Homo sapiens SORD (Sorbitol dehydrogenase) (entries 1 to 275 of 1100)

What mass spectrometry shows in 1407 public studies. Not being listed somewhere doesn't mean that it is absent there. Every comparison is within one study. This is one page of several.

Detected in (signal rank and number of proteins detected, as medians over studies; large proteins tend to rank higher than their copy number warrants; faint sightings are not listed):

* prostate tumor orthograft (Homo sapiens with Mus musculus)  rank 22 of 3000 (1 study)
* Ewing sarcoma cells  rank 41 of 7300 (1 study)
* lens  rank 18 of 880 (2 studies, 15 to 20)
* primary hepatocytes  rank 43 of 4900 (3 studies, 31 to 83)
* semen  rank 42 of 1300 (2 studies, 40 to 43)
* liver  rank 83 of 4700 (19 studies, middle half 48 to 140)
* LNCaP cells  rank 98 of 5000 (8 studies, middle half 42 to 140)
* sperm  rank 75 of 2600 (9 studies, middle half 38 to 150)
* prostate tumor xenograft  rank 58 of 1500 (1 study)
* hepatocytes  rank 91 of 3500 (7 studies, 53 to 160)
* mammary xenograft tumor (Homo sapiens with Mus musculus)  rank 140 of 8100 (1 study)
* seminal plasma  rank 40 of 460 (2 studies, 36 to 45)
* prostate  rank 97 of 2500 (5 studies, 27 to 140)
* LNCaP AI cells  rank 170 of 6700 (1 study)
* imBMEP-A cells  rank 120 of 3500 (1 study)
* liver metastasis  rank 180 of 7000 (1 study)
* LS1034 cells  rank 200 of 7900 (1 study)
* patient-derived tumoroids  rank 200 of 6600 (1 study)
* thyroid gland  rank 160 of 4000 (3 studies, 68 to 180)
* kidney cortex  rank 180 of 4600 (2 studies)
* NBL-S cells  rank 160 of 3900 (1 study)
* prostate cancer organoids  rank 220 of 7100 (1 study)
* bile  rank 120 of 2000 (2 studies, 110 to 140)
* olfactory mucosa  rank 170 of 3300 (1 study)
* liver perfusate  rank 39 of 170 (1 study)
* SW1463 cells  rank 280 of 8600 (1 study)
* choroid plexus organoids  rank 240 of 6300 (1 study)
* brainstem  rank 200 of 4000 (1 study)
* kidney tubulointerstitium  rank 290 of 6800 (1 study)
* lymph node  rank 160 of 2000 (1 study)
* NLF cells  rank 220 of 3600 (1 study)
* A673 cells  rank 290 of 5900 (2 studies, 230 to 350)
* KM12SM cells  rank 310 of 6700 (1 study)
* hepatocyte spheroids  rank 220 of 3200 (3 studies, 150 to 310)
* thyroid  rank 180 of 1900 (3 studies, 72 to 220)
* metastatic tumor  rank 200 of 2100 (1 study)
* metastatic pancreatic ductal adenocarcinoma tumor  rank 370 of 7000 (1 study)
* HT-29 cells  rank 390 of 7500 (5 studies, 240 to 920)
* UPMM2 cells  rank 240 of 3000 (1 study)
* upper respiratory tract swabs (Homo sapiens with Severe acute respiratory syndrome coronavirus 2)  rank 160 of 1200 (1 study)
* tear fluid and conjunctival cells  rank 150 of 1100 (1 study)
* VCaP cells  rank 370 of 6300 (2 studies, 320 to 430)
* tear fluid  rank 230 of 2400 (7 studies, 120 to 360)
* SCaBER cells  rank 350 of 5400 (1 study)
* KM12L4a cells  rank 360 of 5600 (1 study)
* kidney  rank 260 of 2700 (10 studies, middle half 210 to 360)
* UPMM3 cells  rank 280 of 3200 (1 study)
* KM12C cells  rank 420 of 6800 (1 study)
* H1792 cells  rank 280 of 2900 (1 study)
* prostate cancer cells  rank 440 of 7100 (3 studies, 210 to 2200)
* MNT-1 cells  rank 410 of 5800 (2 studies, 390 to 430)
* low-grade serous ovarian cancer cells  rank 310 of 3400 (1 study)
* colorectal cancer organoids  rank 370 of 4600 (4 studies, 180 to 1300)
* blood  rank 260 of 2200 (2 studies, 120 to 410)
* ocular surface  rank 230 of 1600 (1 study)
* jejunal enterocytes  rank 450 of 6200 (1 study)
* uterine fluid  rank 280 of 2400 (1 study)
* BxPC-3 cells  rank 340 of 3300 (3 studies, 330 to 420)
* OE19 cells  rank 330 of 3200 (1 study)
* stem cell-derived islets  rank 400 of 4700 (1 study)
* epidermis of skin equivalent  rank 360 of 3700 (1 study)
* medulla oblongata  rank 330 of 2900 (1 study)
* Ewing sarcoma xenograft tumors (Homo sapiens with Mus musculus)  rank 470 of 5600 (1 study)
* UPMD2 cells  rank 360 of 3200 (1 study)
* JeKo-1 cells  rank 480 of 5500 (1 study)
* DU145 cells  rank 510 of 6200 (2 studies, 470 to 540)
* HepaRG cells  rank 310 of 2200 (3 studies, 250 to 470)
* GSC456 glioblastoma stem cells  rank 550 of 7000 (1 study)
* LS180 cells  rank 680 of 11000 (1 study)
* SW620 cells  rank 470 of 5000 (6 studies, 370 to 800)
* colon cancer cells  rank 520 of 6100 (1 study)
* pancreatic β-like cell spheroids  rank 320 of 2400 (1 study)
* MKN cells  rank 320 of 2200 (1 study)
* pancreatic duct-like organoids  rank 480 of 5200 (2 studies, 440 to 520)
* jejunal mucosa  rank 540 of 6400 (1 study)
* colon organoids  rank 390 of 3300 (3 studies, 370 to 540)
* granulosa cells  rank 440 of 4000 (4 studies, 270 to 460)
* nasal epithelium ALI culture  rank 460 of 4300 (1 study)
* liver spheroids  rank 430 of 3700 (2 studies, 330 to 530)
* cancer cell lines  rank 590 of 6900 (2 studies, 550 to 620)
* MUTZ-3 cells  rank 460 of 4200 (1 study)
* honeycomb cyst airway  rank 430 of 3500 (1 study)
* kidney tubules  rank 510 of 5000 (1 study)
* LS174T cells  rank 500 of 4700 (2 studies, 460 to 540)
* Merkel cell carcinoma xenograft tumor (Homo sapiens with Mus musculus)  rank 750 of 11000 (1 study)
* SK-MEL-239 cells  rank 500 of 4700 (1 study)
* SW48 cells  rank 420 of 3400 (1 study)
* SK-N-BE(2) cells  rank 590 of 6600 (2 studies, 340 to 840)
* olfactory bulb  rank 410 of 3000 (2 studies, 220 to 600)
* A431/CCKBR cells  rank 440 of 3500 (1 study)
* nasal epithelium ALI culture (Homo sapiens with Severe acute respiratory syndrome coronavirus 2)  rank 490 of 4300 (1 study)
* gastric tumor tissue  rank 290 of 1500 (1 study)
* KMS-34 cells  rank 510 of 4700 (1 study)
* SK-MEL-2 cells  rank 610 of 6600 (1 study)
* tubulointerstitium  rank 270 of 1300 (1 study)
* colorectal adenoma  rank 540 of 5200 (2 studies, 400 to 690)
* HCT116 cells  rank 540 of 5100 (34 studies, middle half 480 to 690)
* pancreatic ductal adenocarcinoma cells  rank 300 of 1400 (1 study)
* IMR-32 cells  rank 440 of 3200 (1 study)
* Hep3B2.1-7 cells  rank 640 of 6600 (1 study)
* intestinal organoid monolayers (Homo sapiens with microbial community)  rank 630 of 6300 (1 study)
* U1 cells (Homo sapiens with Human immunodeficiency virus 1)  rank 640 of 6400 (1 study)
* PLB-985 cells  rank 620 of 5900 (1 study)
* lung airway cells  rank 310 of 1500 (1 study)
* PSN1 cells  rank 760 of 8900 (1 study)
* Huh1 cells  rank 620 of 5900 (2 studies, 420 to 820)
* cardiac organoids  rank 590 of 5200 (2 studies, 83 to 1100)
* stem cell-derived cardiomyocyte aggregates  rank 520 of 4000 (1 study)
* BE(2)-C cells  rank 610 of 5400 (2 studies, 240 to 980)
* AGS cells  rank 600 of 5300 (3 studies, 400 to 760)
* SK-MEL-147 cells  rank 750 of 8000 (1 study)
* HepAD38 cells  rank 560 of 4400 (1 study)
* iPSC-derived midbrain progenitor cells  rank 690 of 6700 (1 study)
* germinal vesicle oocytes  rank 660 of 6000 (1 study)
* NUGC cells  rank 410 of 2200 (1 study)
* duodenum  rank 310 of 1300 (2 studies, 210 to 420)
* RKO cells  rank 620 of 5200 (9 studies, middle half 520 to 880)
* anterior lens capsule  rank 640 of 5500 (1 study)
* A431 cells  rank 690 of 6200 (4 studies, 430 to 800)
* LPS141 cells  rank 720 of 6600 (1 study)
* Mast97 cells  rank 820 of 8700 (1 study)
* nasal secretions  rank 330 of 1400 (1 study)
* Jurkat cells  rank 660 of 5600 (19 studies, middle half 500 to 910)
* SH-SY5Y cells  rank 750 of 7100 (16 studies, middle half 610 to 1000)
* vertebral bone  rank 170 of 360 (1 study)
* breast tumor  rank 540 of 3700 (8 studies, middle half 430 to 910)
* N/TERT keratinocytes  rank 620 of 4700 (1 study)
* U937 cells  rank 670 of 5400 (6 studies, 430 to 1800)
* 2-cell embryo  rank 720 of 6100 (1 study)
* GP2d cells  rank 720 of 6200 (1 study)
* HD-MB03 cells  rank 600 of 4300 (2 studies, 440 to 760)
* SUM159PT cells  rank 690 of 5600 (5 studies, 620 to 1300)
* HEK293 Flp-In cells  rank 850 of 8400 (1 study)
* TEX cells  rank 760 of 6800 (1 study)
* seminal vesicle  rank 400 of 1800 (1 study)
* CHP-212 cells  rank 410 of 1900 (1 study)
* VL-17A cells  rank 740 of 6100 (1 study)
* HepG2 cells  rank 730 of 6000 (20 studies, middle half 550 to 840)
* liver microtissues  rank 350 of 1300 (1 study)
* NB1 cells  rank 880 of 8300 (2 studies, 790 to 980)
* leukemic stem/progenitor cells  rank 860 of 7800 (1 study)
* differentiated neural progenitor cells  rank 760 of 5900 (1 study)
* WM239A cells  rank 840 of 7200 (1 study)
* NALM-6 cells  rank 900 of 8100 (1 study)
* SW480 cells  rank 800 of 6500 (9 studies, middle half 620 to 890)
* HEL cells  rank 740 of 5500 (1 study)
* Panc 10.05 cells  rank 740 of 5500 (1 study)
* LOUCY cells  rank 610 of 3600 (1 study)
* MEL202 R625G-DEG cells  rank 920 of 7900 (1 study)
* transplanted colon organoids  rank 710 of 4700 (1 study)
* mobilized peripheral blood CD34+ cells  rank 950 of 8300 (1 study)
* ovarian carcinoma  rank 690 of 4400 (1 study)
* myotubes  rank 720 of 4800 (1 study)
* teratoma  rank 620 of 3400 (1 study)
* SK-N-BE(2)-C cells  rank 730 of 4700 (1 study)
* endometrial organoids  rank 350 of 1100 (1 study)
* MD55A3 cells  rank 940 of 7700 (1 study)
* KG-1 cells  rank 830 of 6000 (1 study)
* pancreas  rank 790 of 5400 (4 studies, 190 to 1200)
* OECM-1 cells  rank 880 of 6700 (1 study)
* urothelial tumor cells  rank 660 of 3700 (1 study)
* NCI-H2030 cells  rank 810 of 5600 (2 studies, 780 to 840)
* KCNR cells  rank 1000 of 8700 (1 study)
* CD34+ hematopoietic stem/progenitor cells  rank 910 of 7000 (1 study)
* Caco-2 cells (Homo sapiens with Severe acute respiratory syndrome coronavirus 2)  rank 780 of 5100 (4 studies, 450 to 1200)
* SEM cells  rank 990 of 8100 (1 study)
* small intestine epithelium  rank 330 of 890 (1 study)
* A2780 cells  rank 860 of 6100 (4 studies, 500 to 1600)
* PEER cells  rank 640 of 3400 (1 study)
* HPB-ALL cells  rank 630 of 3200 (1 study)
* skin organoid epidermis  rank 930 of 7100 (1 study)
* RS4;11 cells  rank 850 of 5800 (1 study)
* MOLT-4 cells  rank 830 of 5600 (2 studies, 660 to 1000)
* peripheral blood leukocytes  rank 710 of 4100 (1 study)
* KM12 cells  rank 830 of 5500 (2 studies, 460 to 1200)
* HMy2.C1R cells  rank 980 of 7700 (1 study)
* ME-1 cells  rank 850 of 5800 (1 study)
* red blood cells  rank 320 of 800 (4 studies, 160 to 400)
* organotypic epidermis  rank 920 of 6700 (1 study)
* cultured breast cell line  rank 940 of 6900 (1 study)
* H460 cells  rank 780 of 4800 (2 studies, 640 to 930)
* THP-1 macrophages (Homo sapiens with Vaccinia virus)  rank 960 of 7200 (1 study)
* PC-3 cells  rank 870 of 5800 (10 studies, middle half 650 to 1100)
* medulloblastoma  rank 1000 of 7700 (2 studies, 890 to 1100)
* brain  rank 820 of 5100 (3 studies, 410 to 890)
* NCI-H1975 cells  rank 850 of 5500 (2 studies, 680 to 1000)
* H441 cells  rank 1000 of 7600 (3 studies, 330 to 1300)
* LUHMES cells  rank 790 of 4700 (2 studies, 760 to 820)
* tumor  rank 910 of 6200 (1 study)
* OCI-AML3 cells  rank 760 of 4300 (3 studies, 710 to 1100)
* EGI-1 cells  rank 880 of 5800 (1 study)
* colon goblet cells  rank 960 of 6800 (1 study)
* BLM cells  rank 1000 of 7700 (1 study)
* MV4-11 cells  rank 930 of 6300 (6 studies, 850 to 1200)
* lentoid bodies  rank 1100 of 8700 (1 study)
* RD cells  rank 1000 of 7700 (2 studies, 700 to 1400)
* endometrium  rank 740 of 4000 (1 study)
* Huh7 xenograft tumor (Homo sapiens with Mus musculus)  rank 780 of 4400 (1 study)
* pancreatic islets  rank 810 of 4700 (3 studies, 800 to 950)
* HPDE cells  rank 600 of 2500 (1 study)
* MAST109 cells  rank 1100 of 8700 (1 study)
* PC-3 and PC-3M cells  rank 610 of 2600 (1 study)
* exocrine pancreas  rank 910 of 5800 (2 studies, 770 to 1000)
* glomeruli  rank 750 of 4000 (2 studies, 420 to 1100)
* PeTa cells  rank 720 of 3700 (1 study)
* pancreatic ductal adenocarcinoma xenograft (Homo sapiens with Mus musculus)  rank 630 of 2800 (1 study)
* AML blasts  rank 910 of 5800 (2 studies, 350 to 1500)
* D283 Med cells  rank 1200 of 9600 (1 study)
* PL45 cells  rank 600 of 2500 (1 study)
* urothelial tumoroids  rank 740 of 3800 (1 study)
* HCCLM3 cells  rank 920 of 5800 (1 study)
* SK-N-BE(2) cells (Homo sapiens with Human alphaherpesvirus 3)  rank 900 of 5600 (1 study)
* neuroblastoma cells  rank 630 of 2700 (2 studies, 530 to 720)
* H9 embryonic stem cells  rank 820 of 4600 (1 study)
* Caco-2 cells  rank 850 of 4900 (6 studies, 460 to 1300)
* HL-60 cells  rank 830 of 4600 (6 studies, 400 to 1400)
* A375 cells  rank 930 of 5800 (13 studies, middle half 800 to 1200)
* MCF10A cells  rank 720 of 3400 (11 studies, middle half 640 to 840)
* Purkinje cells  rank 720 of 3400 (1 study)
* epidermis  rank 610 of 2400 (2 studies, 570 to 650)
* ovarian clear cell carcinoma cells  rank 970 of 6100 (1 study)
* NCI-H660 cells  rank 1200 of 9500 (1 study)
* H292 cells  rank 510 of 1700 (1 study)
* CCRF-CEM cells  rank 750 of 3600 (1 study)
* substantia nigra  rank 710 of 3200 (4 studies, 580 to 890)
* right atrium  rank 910 of 5200 (2 studies, 750 to 1100)
* MOLT-16 cells  rank 730 of 3400 (1 study)
* BT-474 cells  rank 960 of 5800 (4 studies, 730 to 1300)
* 143B cells  rank 840 of 4500 (1 study)
* PL-21 cells  rank 960 of 5700 (1 study)
* medulloblastoma tumor  rank 1200 of 8300 (1 study)
* ovarian tumor  rank 1100 of 7300 (3 studies, 450 to 1300)
* A549 cells (Homo sapiens with Simian adenovirus Y25 with Severe acute respiratory syndrome coronavirus 2)  rank 1000 of 6400 (1 study)
* HGEK-16 gingival keratinocytes (Homo sapiens with Aggregatibacter aphrophilus)  rank 730 of 3300 (1 study)
* HaCaT cells  rank 700 of 3000 (8 studies, middle half 500 to 910)
* ventricular zone  rank 650 of 2600 (1 study)
* MM6 cells  rank 990 of 5900 (1 study)
* OCI-AML2 cells  rank 940 of 5200 (2 studies, 620 to 1300)
* OCI-AML5 cells  rank 990 of 5900 (1 study)
* HEK293A cells  rank 860 of 4400 (1 study)
* gingiva  rank 490 of 1400 (1 study)
* infected red blood cells (Plasmodium falciparum with Homo sapiens)  rank 570 of 1900 (1 study)
* SK-N-SH cells (Homo sapiens with Severe acute respiratory syndrome coronavirus 2)  rank 890 of 4600 (1 study)
* HEL92.1.7 cells  rank 1000 of 5800 (1 study)
* SNU-C5 cells (Homo sapiens with Escherichia coli)  rank 1300 of 9100 (1 study)
* IMR-90 cells  rank 1100 of 7500 (1 study)
* Calu-3 cells (Homo sapiens with Severe acute respiratory syndrome coronavirus 2)  rank 1100 of 7400 (4 studies, 620 to 2400)
* MOLM-13 cells  rank 920 of 4800 (4 studies, 420 to 1100)
* cerebellum  rank 810 of 3700 (5 studies, 390 to 880)
* oral squamous cell carcinoma  rank 890 of 4600 (1 study)
* pancreatic tumor  rank 950 of 5100 (4 studies, 900 to 1900)
* H1299 cells  rank 1100 of 7300 (3 studies, 550 to 1400)
* urothelial cells  rank 1200 of 7500 (1 study)
* telencephalic organoids  rank 1000 of 5900 (1 study)
* neural progenitor cells  rank 1100 of 7300 (3 studies, 940 to 1400)
* HAP1 cells  rank 1100 of 7000 (12 studies, middle half 990 to 1700)
* SaOS-2 cells  rank 1100 of 7000 (1 study)
* colorectal tumor  rank 960 of 5100 (4 studies, 660 to 1200)
* intestinal organoids  rank 460 of 1200 (2 studies, 330 to 590)
* EOL-1 cells  rank 1000 of 5900 (1 study)
* 1321N1 cells  rank 1400 of 11000 (1 study)
* SK-BR-3 cells  rank 1000 of 5600 (3 studies, 840 to 2600)
* Huh7 cells (Homo sapiens with MERS coronavirus)  rank 1100 of 6900 (1 study)
* HGEK-16 gingival keratinocytes  rank 760 of 3100 (1 study)
* A549 cells (Homo sapiens with Influenza A virus)  rank 1100 of 7100 (4 studies, 920 to 2200)
* MEG-01 cells  rank 1200 of 7300 (2 studies, 520 to 1800)
* stratum corneum  rank 810 of 3500 (1 study)
* KARPAS-45 cells  rank 790 of 3400 (1 study)
* RCC4 cells  rank 1100 of 6300 (1 study)
* urine  rank 530 of 1500 (7 studies, 250 to 1100)
* tonsil  rank 970 of 5000 (1 study)
* HGEK-16 gingival keratinocytes (Homo sapiens with Aggregatibacter actinomycetemcomitans)  rank 790 of 3300 (1 study)
* A-498 cells  rank 1000 of 5300 (2 studies, 640 to 1400)
* NT2 cells  rank 1100 of 6100 (2 studies, 690 to 1500)
* T-ALL cells  rank 960 of 4800 (2 studies, 750 to 1200)